== sstT Serine/threonine transporter SstT, Escherichia coli ==

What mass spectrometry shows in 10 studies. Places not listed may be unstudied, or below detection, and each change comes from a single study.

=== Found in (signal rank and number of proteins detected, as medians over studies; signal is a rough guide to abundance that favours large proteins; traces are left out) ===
biofilm [#1500 of 2500 (1 study)]

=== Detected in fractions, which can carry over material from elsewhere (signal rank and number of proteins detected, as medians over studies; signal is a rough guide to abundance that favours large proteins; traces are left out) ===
cultured cells, membranes [#170 of 1300 (1 study)]
cultured cells, protein aggregates [#240 of 2400 (1 study)]
cultured cells, insoluble fraction [#350 of 2100 (1 study)]
cultured cells, soluble fraction [#510 of 2100 (1 study)]

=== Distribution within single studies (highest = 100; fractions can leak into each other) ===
fractions of cultured cells: membrane vesicles, gradient fraction 4 100, membrane vesicles, gradient fraction 5 65, membrane vesicles, gradient fraction 3 59, membrane vesicles, gradient fraction 2 48, down to membrane vesicles 24

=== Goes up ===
relA spoT double mutant vs wild type, in Escherichia coli MG1655 cultures grown to mid-log phase: 64× (n=3)

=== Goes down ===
reduced CM-AMP1 (sub-lethal) vs untreated, in Escherichia coli K-12 cultures: 11× (n=5)
K4M* strain vs K4e parental strain, during mevalonate production, in engineered formatotrophic Escherichia coli K4 strains carrying the mevalonate pathway plasmid: 6× (n=4)
evolved K4Me2 vs K4e parental strain, during mevalonate production, in engineered formatotrophic Escherichia coli K4 strains carrying the mevalonate pathway plasmid: 3.3× (n=4)
evolved K4Me1 vs K4e parental strain, in engineered formatotrophic Escherichia coli K4 strains: 2× (n=3)
glucose plus casamino acids vs glucose only, wild type, in Escherichia coli BW25113 cells grown in M9 minimal medium: 4× (n=3)
glucose plus casamino acids vs glucose only, argR deletion, in Escherichia coli BW25113 cells grown in M9 minimal medium: 4.7× (n=3)
tolC ybjP double deletion vs wild type, exponential phase, in Escherichia coli BW25113 cells grown in Mueller Hinton broth, exponential phase: 31× (n=3)
tolC ybjP double deletion vs wild type, stationary phase, in Escherichia coli BW25113 cells grown in Mueller Hinton broth, stationary phase: 40× (n=3)
Resc4 expression vs natural metC expression, in soluble fraction of E. coli delta metC cells grown in minimal medium to stationary phase: 7.2× (n=3)